**TG 18:1_39:1**

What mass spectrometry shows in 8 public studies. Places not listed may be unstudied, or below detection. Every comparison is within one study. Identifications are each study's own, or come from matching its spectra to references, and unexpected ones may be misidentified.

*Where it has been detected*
- blood plasma (Homo sapiens) — 3 studies
- blood serum (Homo sapiens) — 1 study
- umbilical cord blood plasma (Homo sapiens) — 1 study
- A549 cells (Homo sapiens) — 1 study
- liver (Mus musculus) — 1 study

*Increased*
- bone marrow-derived macrophages from male C57BL/6J mice | TLR2 ligand (48 h) vs no ligand, both preloaded with acetylated LDL | 1.8x (n=4)
- bone marrow-derived macrophages from male C57BL/6J mice | TLR3 ligand (48 h) vs no ligand, both preloaded with acetylated LDL | 5.1x (n=4)
- bone marrow-derived macrophages from male C57BL/6J mice | TLR4 ligand (48 h) vs no ligand, both preloaded with acetylated LDL | 10x (n=4)
- bone marrow-derived macrophages from male C57BL/6J mice | TLR7 ligand (48 h) vs no ligand, both preloaded with acetylated LDL | 8.4x (n=4)
- bone marrow-derived macrophages from male C57BL/6J mice | TLR9 ligand (48 h) vs no ligand, both preloaded with acetylated LDL | 1.9x (n=4)
- bone marrow-derived macrophages from C57BL/6J mice | TLR7 ligand (48 h) vs untreated | quantified only in WT TLR7 (n=4)
- bone marrow-derived macrophages from C57BL/6J mice | TLR9 ligand (48 h) vs untreated | quantified only in WT TLR9 (n=4)